Rattus norvegicus Prtfdc1 (Phosphoribosyl transferase domain containing 1)

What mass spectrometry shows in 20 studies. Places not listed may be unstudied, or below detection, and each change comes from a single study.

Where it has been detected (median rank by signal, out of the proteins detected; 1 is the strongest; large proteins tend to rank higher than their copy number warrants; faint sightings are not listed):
  INS-1E cells [rank 1800 of 6300 (2 studies, 1200 to 2300)]
  trigeminal ganglion [rank 1600 of 4800 (1 study)]
  neurointermediate lobe of pituitary [rank 2100 of 7400 (2 studies, 2000 to 2200)]
  cerebellar white matter [rank 2100 of 4900 (1 study)]
  oligodendrocyte precursor cells [rank 1800 of 3400 (1 study)]
  PC12 cells [rank 1900 of 3900 (1 study)]
  heart left ventricle [rank 1700 of 2800 (1 study)]
  hippocampus [rank 3700 of 8000 (3 studies, 2800 to 4400)]
  spinal cord [rank 3400 of 6700 (2 studies, 2700 to 4100)]
  cerebellum molecular layer [rank 3100 of 5100 (1 study)]
  INS-1 cells [rank 3400 of 5000 (1 study)]
  cultured neuronal cells [rank 3900 of 6300 (1 study)]
  right ventricle [rank 3700 of 5300 (1 study)]
  frontal cortex [rank 4400 of 6700 (1 study)]
  bone marrow mesenchymal stromal cells [rank 5000 of 7300 (1 study)]

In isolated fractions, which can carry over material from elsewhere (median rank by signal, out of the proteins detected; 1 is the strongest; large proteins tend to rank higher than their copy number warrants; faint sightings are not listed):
  INS-1E cells, cytoplasm [rank 1200 of 6800 (1 study)]

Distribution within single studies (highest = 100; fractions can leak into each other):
  fractions of INS-1E cells: cytoplasm 100, whole 32, membranes 1, nucleus 1

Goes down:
  Tbx18 transduction vs GFP transduction — neonatal rat ventricular myocytes in culture — 1.4-fold (n=5)

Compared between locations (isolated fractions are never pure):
  cytoplasm vs total lysate — Rattus norvegicus INS-1E cells — 2.3-fold higher (n=3)
  membrane fraction vs total lysate — Rattus norvegicus INS-1E cells — 29-fold lower (n=3)
  nucleus vs total lysate — Rattus norvegicus INS-1E cells — 37-fold lower (n=3)